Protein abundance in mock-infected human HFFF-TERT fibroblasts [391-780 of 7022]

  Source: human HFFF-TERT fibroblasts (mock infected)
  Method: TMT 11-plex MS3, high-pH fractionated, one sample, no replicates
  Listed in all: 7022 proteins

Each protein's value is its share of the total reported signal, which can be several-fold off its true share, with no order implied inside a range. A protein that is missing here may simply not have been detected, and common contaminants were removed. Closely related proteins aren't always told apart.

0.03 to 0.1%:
gene name,accession,protein name
ABCE1,P61221,ATP-binding cassette sub-family E member 1
ABCF1,Q8NE71,ATP-binding cassette sub-family F member 1
ABCF2,Q9UG63,ATP-binding cassette sub-family F member 2
ACADVL,P49748,"Very long-chain specific acyl-CoA dehydrogenase, mitochondrial"
ACIN1,Q9UKV3,Apoptotic chromatin condensation inducer in the nucleus
ACSL3,O95573,Fatty acid CoA ligase Acsl3
AHCTF1,Q8WYP5,Protein ELYS
AHCY,P23526,Adenosylhomocysteinase
AIMP1,Q12904,Aminoacyl tRNA synthase complex-interacting multifunctional protein 1
AKAP13,Q12802,A-kinase anchor protein 13
AKAP9,Q99996,A-kinase anchor protein 9
ALCAM,Q13740,CD166 antigen
ALDH18A1,P54886,Delta-1-pyrroline-5-carboxylate synthase
ALDH7A1,P49419,Alpha-aminoadipic semialdehyde dehydrogenase
ALDH9A1,P49189,4-trimethylaminobutyraldehyde dehydrogenase
ANLN,Q9NQW6,Anillin
ANXA4,P09525,Annexin A4
ANXA7,P20073,Annexin A7
AP2M1,Q96CW1,AP-2 complex subunit mu
AP3D1,O14617,AP-3 complex subunit delta-1
ARHGDIA,P52565,Rho GDP-dissociation inhibitor 1
ARHGEF2,Q92974,Rho guanine nucleotide exchange factor 2
ARPC1B,O15143,Actin-related protein 2/3 complex subunit 1B
ARPC2,O15144,Actin-related protein 2/3 complex subunit 2
ASCC3,Q8N3C0,Activating signal cointegrator 1 complex subunit 3
ASNS,P08243,Asparagine synthetase [glutamine-hydrolyzing]
ATAD3B,Q5T9A4,ATPase family AAA domain-containing protein 3B
ATL3,Q6DD88,Atlastin-3
ATP1A1,P05023,Sodium/potassium-transporting ATPase subunit alpha-1
ATP2B4,P23634,Plasma membrane calcium-transporting ATPase 4
ATXN2L,Q8WWM7,Ataxin-2-like protein
BAG3,O95817,BAG family molecular chaperone regulator 3
BCLAF1,Q9NYF8,Bcl-2-associated transcription factor 1
C1orf198,Q9H425,Uncharacterized protein C1orf198
CACYBP,Q9HB71,Calcyclin-binding protein
CAPN1,P07384,Calpain-1 catalytic subunit
CAPZB,P47756,F-actin-capping protein subunit beta
CARS1,P49589,"Cysteine--tRNA ligase, cytoplasmic"
CBR1,P16152,Carbonyl reductase [NADPH] 1
CCAR1,Q8IX12,Cell division cycle and apoptosis regulator protein 1
CCAR2,Q8N163,Cell cycle and apoptosis regulator protein 2
CCDC47,Q96A33,PAT complex subunit CCDC47
CCN1,O00622,CCN family member 1
CD44,P16070,CD44 antigen
CDC42BPA,Q5VT25,Serine/threonine-protein kinase MRCK alpha
CEP170,Q5SW79,Centrosomal protein of 170 kDa
CLASP1,Q7Z460,CLIP-associating protein 1
COBLL1,Q53SF7,Cordon-bleu protein-like 1
COL11A1,P12107,Collagen alpha-1(XI) chain
COTL1,Q14019,Coactosin-like protein
CRTAP,O75718,Cartilage-associated protein
CRYBG1,Q9Y4K1,Beta/gamma crystallin domain-containing protein 1
CSE1L,P55060,Exportin-2
CSRP1,P21291,Cysteine and glycine-rich protein 1
CTNNB1,P35222,Catenin beta-1
CTPS1,P17812,CTP synthase 1
CTSB,P07858,Cathepsin B
DAB2,P98082,Disabled homolog 2
DARS1,P14868,"Aspartate--tRNA ligase, cytoplasmic"
DBN1,Q16643,Drebrin
DBNL,Q9UJU6,Drebrin-like protein
DCTN2,Q13561,Dynactin subunit 2
DDX19B,Q9UMR2,ATP-dependent RNA helicase DDX19B
DDX21,Q9NR30,Nucleolar RNA helicase 2
DDX39B,Q13838,Spliceosome RNA helicase DDX39B
DDX46,Q7L014,Probable ATP-dependent RNA helicase DDX46
DDX5,P17844,Probable ATP-dependent RNA helicase DDX5
DDX6,P26196,Probable ATP-dependent RNA helicase DDX6
DHX15,O43143,ATP-dependent RNA helicase DHX15
DNAJC13,O75165,DnaJ homolog subfamily C member 13
DNM1L,O00429,Dynamin-1-like protein
DNMT1,P26358,DNA (cytosine-5)-methyltransferase 1
DOCK10,Q96BY6,Dedicator of cytokinesis protein 10
DOCK7,Q96N67,Dedicator of cytokinesis protein 7
DYNC1I2,Q13409,Cytoplasmic dynein 1 intermediate chain 2
DYNC1LI2,O43237,Cytoplasmic dynein 1 light intermediate chain 2
EEF1B2,P24534,Elongation factor 1-beta
EFTUD2,Q15029,116 kDa U5 small nuclear ribonucleoprotein component
EHD1,Q9H4M9,EH domain-containing protein 1
EIF2A,Q9BY44,Eukaryotic translation initiation factor 2A
EIF2S1,P05198,Eukaryotic translation initiation factor 2 subunit 1
EIF2S3,P41091,Eukaryotic translation initiation factor 2 subunit 3
EIF3E,P60228,Eukaryotic translation initiation factor 3 subunit E
EIF3I,Q13347,Eukaryotic translation initiation factor 3 subunit I
EIF3J,O75822,Eukaryotic translation initiation factor 3 subunit J
EIF4A1,P60842,Eukaryotic initiation factor 4A-I
EIF4A2,Q14240,Eukaryotic initiation factor 4A-II
EIF4G3,O43432,Eukaryotic translation initiation factor 4 gamma 3
EIF5,P55010,Eukaryotic translation initiation factor 5
EIF5A,P63241,Eukaryotic translation initiation factor 5A-1
ENAH,Q8N8S7,Protein enabled homolog
EPS8,Q12929,Epidermal growth factor receptor kinase substrate 8
ERBIN,Q96RT1,Erbin
ERC1,Q8IUD2,ELKS/Rab6-interacting/CAST family member 1
ERP44,Q9BS26,Endoplasmic reticulum resident protein 44
ESD,P10768,S-formylglutathione hydrolase
ESYT1,Q9BSJ8,Extended synaptotagmin-1
ETF1,P62495,Eukaryotic peptide chain release factor subunit 1
FAM114A1,Q8IWE2,Protein NOXP20
FAM120A,Q9NZB2,Constitutive coactivator of PPAR-gamma-like protein 1
FARP1,Q9Y4F1,"FERM, ARHGEF and pleckstrin domain-containing protein 1"
FBLN1,P23142,Fibulin-1
FH,P07954,"Fumarate hydratase, mitochondrial"
FILIP1L,Q4L180,Filamin A-interacting protein 1-like
FKBP9,O95302,Peptidyl-prolyl cis-trans isomerase FKBP9
FSTL1,Q12841,Follistatin-related protein 1
FUBP1,Q96AE4,Far upstream element-binding protein 1
GART,P22102,Trifunctional purine biosynthetic protein adenosine-3
GBE1,Q04446,"1,4-alpha-glucan-branching enzyme"
GBP1,P32455,Guanylate-binding protein 1
GLG1,Q92896,Golgi apparatus protein 1
GLOD4,Q9HC38,Glyoxalase domain-containing protein 4
GLS,O94925,"Glutaminase kidney isoform, mitochondrial"
GMPS,P49915,GMP synthase [glutamine-hydrolyzing]
GNAI2,P04899,Guanine nucleotide-binding protein G(i) subunit alpha-2
GNB2,P62879,Guanine nucleotide-binding protein G(I)/G(S)/G(T) subunit beta-2
GOT2,P00505,"Aspartate aminotransferase, mitochondrial"
GPI,P06744,Glucose-6-phosphate isomerase
GSS,P48637,Glutathione synthetase
GSTO1,P78417,Glutathione S-transferase omega-1
H1-3,P16402,Histone H1.3
H1-5,P16401,Histone H1.5
H2AX,P16104,Histone H2AX
HADHA,P40939,"Trifunctional enzyme subunit alpha, mitochondrial"
HADHB,P55084,"Trifunctional enzyme subunit beta, mitochondrial"
HCFC1,P51610,Host cell factor 1
HDGF,P51858,Hepatoma-derived growth factor
HECTD1,Q9ULT8,E3 ubiquitin-protein ligase HECTD1
HGS,O14964,Hepatocyte growth factor-regulated tyrosine kinase substrate
HNRNPC,P07910,Heterogeneous nuclear ribonucleoproteins C1/C2
HNRNPF,P52597,Heterogeneous nuclear ribonucleoprotein F
HNRNPH1,P31943,Heterogeneous nuclear ribonucleoprotein H
HNRNPUL1,Q9BUJ2,Heterogeneous nuclear ribonucleoprotein U-like protein 1
HOOK3,Q86VS8,Protein Hook homolog 3
HP1BP3,Q5SSJ5,Heterochromatin protein 1-binding protein 3
HSD17B4,P51659,Peroxisomal multifunctional enzyme type 2
IDH2,P48735,"Isocitrate dehydrogenase [NADP], mitochondrial"
IFI16,Q16666,Gamma-interferon-inducible protein 16
IGF2BP1,Q9NZI8,Insulin-like growth factor 2 mRNA-binding protein 1
IGF2BP3,O00425,Insulin-like growth factor 2 mRNA-binding protein 3
IGFBP7,Q16270,Insulin-like growth factor-binding protein 7
IKBIP,Q70UQ0,Inhibitor of nuclear factor kappa-B kinase-interacting protein
ILF2,Q12905,Interleukin enhancer-binding factor 2
IMPDH2,P12268,Inosine-5'-monophosphate dehydrogenase 2
IQGAP3,Q86VI3,Ras GTPase-activating-like protein IQGAP3
KARS1,Q15046,Lysine--tRNA ligase
KPNB1,Q14974,Importin subunit beta-1
LAMB1,P07942,Laminin subunit beta-1
LAP3,P28838,Cytosol aminopeptidase
LARP1,Q6PKG0,La-related protein 1
LIMCH1,Q9UPQ0,LIM and calponin homology domains-containing protein 1
LIMS1,P48059,LIM and senescent cell antigen-like-containing domain protein 1
LMAN1,P49257,Protein ERGIC-53
LOXL2,Q9Y4K0,Lysyl oxidase homolog 2
LPP,Q93052,Lipoma-preferred partner
LRRC59,Q96AG4,Leucine-rich repeat-containing protein 59
LUC7L2,Q9Y383,Putative RNA-binding protein Luc7-like 2
MAP2K2,P36507,Dual specificity mitogen-activated protein kinase kinase 2
MAP7D1,Q3KQU3,MAP7 domain-containing protein 1
MAPRE1,Q15691,Microtubule-associated protein RP/EB family member 1
MARS1,P56192,"Methionine--tRNA ligase, cytoplasmic"
MATR3,P43243,Matrin-3
MCM2,P49736,DNA replication licensing factor MCM2
MCM3,P25205,DNA replication licensing factor MCM3
MCM4,P33991,DNA replication licensing factor MCM4
MCM6,Q14566,DNA replication licensing factor MCM6
MDH1,P40925,"Malate dehydrogenase, cytoplasmic"
METAP2,P50579,Methionine aminopeptidase 2
MIA3,Q5JRA6,Transport and Golgi organization protein 1 homolog
MME,P08473,Neprilysin
MOV10,Q9HCE1,Helicase MOV-10
MRC2,Q9UBG0,C-type mannose receptor 2
MTHFD1L,Q6UB35,"Monofunctional C1-tetrahydrofolate synthase, mitochondrial"
MXRA5,Q9NR99,Matrix-remodeling-associated protein 5
MYBBP1A,Q9BQG0,Myb-binding protein 1A
MYCBP2,O75592,E3 ubiquitin-protein ligase MYCBP2
MYH14,Q7Z406,Myosin-14
MYL6,P60660,Myosin light polypeptide 6
MYL6B,P14649,Myosin light chain 6B
MYO18A,Q92614,Unconventional myosin-XVIIIa
MYO6,Q9UM54,Unconventional myosin-VI
MYO9B,Q13459,Unconventional myosin-IXb
NARS1,O43776,"Asparagine--tRNA ligase, cytoplasmic"
NCKAP1,Q9Y2A7,Nck-associated protein 1
NIBAN1,Q9BZQ8,Protein Niban 1
NNT,Q13423,"NAD(P) transhydrogenase, mitochondrial"
NOLC1,Q14978,Nucleolar and coiled-body phosphoprotein 1
NOMO2,Q5JPE7,BOS complex subunit NOMO2
NOP58,Q9Y2X3,Nucleolar protein 58
NPEPPS,P55786,Puromycin-sensitive aminopeptidase
NQO1,P15559,NAD(P)H dehydrogenase [quinone] 1
NSFL1C,Q9UNZ2,NSFL1 cofactor p47
NSUN2,Q08J23,RNA cytosine C(5)-methyltransferase NSUN2
NUCB1,Q02818,Nucleobindin-1
NUCB2,P80303,Nucleobindin-2
NUP153,P49790,Nuclear pore complex protein Nup153
NUP214,P35658,Nuclear pore complex protein Nup214
NUP98,P52948,Nuclear pore complex protein Nup98-Nup96
OGDH,Q02218,2-oxoglutarate dehydrogenase complex component E1
OLA1,Q9NTK5,Obg-like ATPase 1
OPTN,Q96CV9,Optineurin
OSBP,P22059,Oxysterol-binding protein 1
P3H1,Q32P28,Prolyl 3-hydroxylase 1
PAFAH1B1,P43034,Platelet-activating factor acetylhydrolase IB subunit beta
PAICS,P22234,Bifunctional phosphoribosylaminoimidazole carboxylase/phosphoribosylaminoimidazole succinocarboxamide synthetase
PAPSS2,O95340,Bifunctional 3'-phosphoadenosine 5'-phosphosulfate synthase 2
PARK7,Q99497,Parkinson disease protein 7
PARP4,Q9UKK3,Protein mono-ADP-ribosyltransferase PARP4
PARVA,Q9NVD7,Alpha-parvin
PCBP1,Q15365,Poly(rC)-binding protein 1
PCBP3,P57721,Poly(rC)-binding protein 3
PDCD11,Q14690,Protein RRP5 homolog
PDIA6,Q15084,Protein disulfide-isomerase A6
PDLIM5,Q96HC4,PDZ and LIM domain protein 5
PDS5A,Q29RF7,Sister chromatid cohesion protein PDS5 homolog A
PDS5B,Q9NTI5,Sister chromatid cohesion protein PDS5 homolog B
PEAK1,Q9H792,Inactive tyrosine-protein kinase PEAK1
PGD,P52209,"6-phosphogluconate dehydrogenase, decarboxylating"
PGM3,O95394,Phosphoacetylglucosamine mutase
PICALM,Q13492,Phosphatidylinositol-binding clathrin assembly protein
PLOD1,Q02809,"Procollagen-lysine,2-oxoglutarate 5-dioxygenase 1"
PLXNB2,O15031,Plexin-B2
PNN,Q9H307,Pinin
POLR2A,P24928,DNA-directed RNA polymerase II subunit RPB1
PPA1,Q15181,Inorganic pyrophosphatase
PPFIBP1,Q86W92,Liprin-beta-1
PPP1CA,P62136,Serine/threonine-protein phosphatase PP1-alpha catalytic subunit
PPP1R18,Q6NYC8,Phostensin
PPP2R1A,P30153,Serine/threonine-protein phosphatase 2A 65 kDa regulatory subunit A alpha isoform
PRDX2,P32119,Peroxiredoxin-2
PRDX4,Q13162,Peroxiredoxin-4
PRDX5,P30044,"Peroxiredoxin-5, mitochondrial"
PRKAR1A,P10644,cAMP-dependent protein kinase type I-alpha regulatory subunit
PRPF3,O43395,U4/U6 small nuclear ribonucleoprotein Prp3
PRPF6,O94906,Pre-mRNA-processing factor 6
PSAP,P07602,Prosaposin
PSAT1,Q9Y617,Phosphoserine aminotransferase
PSMA1,P25786,Proteasome subunit alpha type-1
PSMA6,P60900,Proteasome subunit alpha type-6
PSMA7,O14818,Proteasome subunit alpha type-7
PSMC1,P62191,26S proteasome regulatory subunit 4
PSMC2,P35998,26S proteasome regulatory subunit 7
PSMC5,P62195,26S proteasome regulatory subunit 8
PSMC6,P62333,26S proteasome regulatory subunit 10B
PSMD11,O00231,26S proteasome non-ATPase regulatory subunit 11
PSMD3,O43242,26S proteasome non-ATPase regulatory subunit 3
PSME1,Q06323,Proteasome activator complex subunit 1
PSME2,Q9UL46,Proteasome activator complex subunit 2
PTK7,Q13308,Inactive tyrosine-protein kinase 7
PTPN11,Q06124,Tyrosine-protein phosphatase non-receptor type 11
PTPN23,Q9H3S7,Tyrosine-protein phosphatase non-receptor type 23
PUF60,Q9UHX1,Poly(U)-binding-splicing factor PUF60
PXDN,Q92626,Peroxidasin homolog
QARS1,P47897,Glutamine--tRNA ligase
RAB1A,P62820,Ras-related protein Rab-1A
RAB3GAP1,Q15042,Rab3 GTPase-activating protein catalytic subunit
RABGAP1,Q9Y3P9,Rab GTPase-activating protein 1
RAD50,Q92878,DNA repair protein RAD50
RAN,P62826,GTP-binding nuclear protein Ran
RANGAP1,P46060,Ran GTPase-activating protein 1
RBM25,P49756,RNA-binding protein 25
RBMX,P38159,"RNA-binding motif protein, X chromosome"
RECQL,P46063,ATP-dependent DNA helicase Q1
RNF213,Q63HN8,E3 ubiquitin-protein ligase RNF213
RNH1,P13489,Ribonuclease inhibitor
RPL10,P27635,Large ribosomal subunit protein uL16
RPL10A,P62906,Large ribosomal subunit protein uL1
RPL12,P30050,Large ribosomal subunit protein uL11
RPL13,P26373,Large ribosomal subunit protein eL13
RPL13A,P40429,Large ribosomal subunit protein uL13
RPL17,P18621,Large ribosomal subunit protein uL22
RPL18,Q07020,Large ribosomal subunit protein eL18
RPL18A,Q02543,Large ribosomal subunit protein eL20
RPL19,P84098,Large ribosomal subunit protein eL19
RPL23A,P62750,Large ribosomal subunit protein uL23
RPL24,P83731,Large ribosomal subunit protein eL24
RPL30,P62888,Large ribosomal subunit protein eL30
RPL34,P49207,Large ribosomal subunit protein eL34
RPL35A,P18077,Large ribosomal subunit protein eL33
RPL7,P18124,Large ribosomal subunit protein uL30
RPL9,P32969,Large ribosomal subunit protein uL6
RPN2,P04844,Dolichyl-diphosphooligosaccharide--protein glycosyltransferase subunit 2
RPS10,P46783,Small ribosomal subunit protein eS10
RPS11,P62280,Small ribosomal subunit protein uS17
RPS17,P08708,Small ribosomal subunit protein eS17
RPS18,P62269,Small ribosomal subunit protein uS13
RPS19,P39019,Small ribosomal subunit protein eS19
RPS4X,P62701,"Small ribosomal subunit protein eS4, X isoform"
RPS6,P62753,Small ribosomal subunit protein eS6
RPSA,P08865,Small ribosomal subunit protein uS2
RRM1,P23921,Ribonucleoside-diphosphate reductase large subunit
RUVBL2,Q9Y230,RuvB-like 2
S100A6,P06703,Protein S100-A6
SARS1,P49591,"Serine--tRNA ligase, cytoplasmic"
SART3,Q15020,"Spliceosome associated factor 3, U4/U6 recycling protein"
SBDS,Q9Y3A5,Ribosome maturation protein SBDS
SEC23A,Q15436,Protein transport protein Sec23A
SEC24D,O94855,Protein transport protein Sec24D
SEC63,Q9UGP8,Translocation protein SEC63 homolog
SEPTIN11,Q9NVA2,Septin-11
SEPTIN8,Q92599,Septin-8
SERPINB6,P35237,Serpin B6
SF3B2,Q13435,Splicing factor 3B subunit 2
SF3B3,Q15393,Splicing factor 3B subunit 3
SH3GL1,Q99961,Endophilin-A2
SHMT2,P34897,"Serine hydroxymethyltransferase, mitochondrial"
SHROOM3,Q8TF72,Protein Shroom3
SLC25A3,Q00325,Solute carrier family 25 member 3
SLC3A2,P08195,Amino acid transporter heavy chain SLC3A2
SMARCA1,P28370,SWI/SNF-related matrix-associated actin-dependent regulator of chromatin subfamily A member 1
SMARCA4,P51532,SWI/SNF-related matrix-associated actin-dependent regulator of chromatin subfamily A member 4
SMARCC1,Q92922,SWI/SNF complex subunit SMARCC1
SMARCC2,Q8TAQ2,SWI/SNF complex subunit SMARCC2
SMC2,O95347,Structural maintenance of chromosomes protein 2
SMC3,Q9UQE7,Structural maintenance of chromosomes protein 3
SMCHD1,A6NHR9,Structural maintenance of chromosomes flexible hinge domain-containing protein 1
SMS,P52788,Spermine synthase
SMTN,P53814,Smoothelin
SON,P18583,Protein SON
SPAG9,O60271,C-Jun-amino-terminal kinase-interacting protein 4
SPECC1L,Q69YQ0,Cytospin-A
SQOR,Q9Y6N5,"Sulfide:quinone oxidoreductase, mitochondrial"
SRP14,P37108,Signal recognition particle 14 kDa protein
SRP54,P61011,Signal recognition particle subunit SRP54
SRP68,Q9UHB9,Signal recognition particle subunit SRP68
SRP72,O76094,Signal recognition particle subunit SRP72
SRRM2,Q9UQ35,Serine/arginine repetitive matrix protein 2
SRRT,Q9BXP5,Serrate RNA effector molecule homolog
ST13,P50502,Hsc70-interacting protein
SYNE2,Q8WXH0,Nesprin-2
SYNM,O15061,Synemin
TGFB1I1,O43294,Transforming growth factor beta-1-induced transcript 1 protein
TMPO,P42166,"Lamina-associated polypeptide 2, isoform alpha"
TNS1,Q9HBL0,Tensin-1
TNS3,Q68CZ2,Tensin-3
TOR1AIP1,Q5JTV8,Torsin-1A-interacting protein 1
TPM2,P07951,Tropomyosin beta chain
TPP2,P29144,Tripeptidyl-peptidase 2
TPT1,P13693,Translationally-controlled tumor protein
TRIM25,Q14258,E3 ubiquitin/ISG15 ligase TRIM25
TRIOBP,Q9H2D6,TRIO and F-actin-binding protein
TRIP11,Q15643,Thyroid receptor-interacting protein 11
TUBB,P07437,Tubulin beta chain
TUBB6,Q9BUF5,Tubulin beta-6 chain
TWF1,Q12792,Twinfilin-1
TXLNA,P40222,Alpha-taxilin
TXN,P10599,Thioredoxin
TXNDC5,Q8NBS9,Thioredoxin domain-containing protein 5
TXNRD1,Q16881,"Thioredoxin reductase 1, cytoplasmic"
UBA2,Q9UBT2,SUMO-activating enzyme subunit 2
UBAP2L,Q14157,Ubiquitin-associated protein 2-like
USP14,P54578,Ubiquitin carboxyl-terminal hydrolase 14
USP47,Q96K76,Ubiquitin carboxyl-terminal hydrolase 47
USP7,Q93009,Ubiquitin carboxyl-terminal hydrolase 7
VAPA,Q9P0L0,Vesicle-associated membrane protein-associated protein A
VARS1,P26640,Valine--tRNA ligase
VASP,P50552,Vasodilator-stimulated phosphoprotein
VDAC2,P45880,Non-selective voltage-gated ion channel VDAC2
VPS13C,Q709C8,Intermembrane lipid transfer protein VPS13C
VPS35,Q96QK1,Vacuolar protein sorting-associated protein 35
WASHC2A,Q641Q2,WASH complex subunit 2A
WNT5A,P41221,Protein Wnt-5a
XPO1,O14980,Exportin-1
YBX1,P67809,Y-box-binding protein 1
YLPM1,P49750,YLP motif-containing protein 1
YWHAB,P31946,14-3-3 protein beta/alpha
ZNF638,Q14966,Zinc finger protein 638

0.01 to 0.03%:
gene name,accession,description
ACO1,P21399,Cytoplasmic aconitate hydratase
ARHGAP35,Q9NRY4,Rho GTPase-activating protein 35
ATP6V1A,P38606,V-type proton ATPase catalytic subunit A
CAVIN3,Q969G5,Caveolae-associated protein 3
CCDC88A,Q3V6T2,Girdin
CLINT1,Q14677,Clathrin interactor 1
CNDP2,Q96KP4,Cytosolic non-specific dipeptidase
EIF3L,Q9Y262,Eukaryotic translation initiation factor 3 subunit L
FARSB,Q9NSD9,Phenylalanine--tRNA ligase beta subunit
FNDC3A,Q9Y2H6,Fibronectin type-III domain-containing protein 3A
LMCD1,Q9NZU5,LIM and cysteine-rich domains protein 1
LTBP1,Q14766,Latent-transforming growth factor beta-binding protein 1
NANS,Q9NR45,N-acetylneuraminate-9-phosphate synthase
PHB2,Q99623,Prohibitin-2
RNF20,Q5VTR2,E3 ubiquitin-protein ligase BRE1A
RPL23,P62829,Large ribosomal subunit protein uL14
RPL27,P61353,Large ribosomal subunit protein eL27
RPS5,P46782,Small ribosomal subunit protein uS7
RSL1D1,O76021,Ribosomal L1 domain-containing protein 1
SAE1,Q9UBE0,SUMO-activating enzyme subunit 1
TARDBP,Q13148,TAR DNA-binding protein 43
TCERG1,O14776,Transcription elongation regulator 1
TXNL1,O43396,Thioredoxin-like protein 1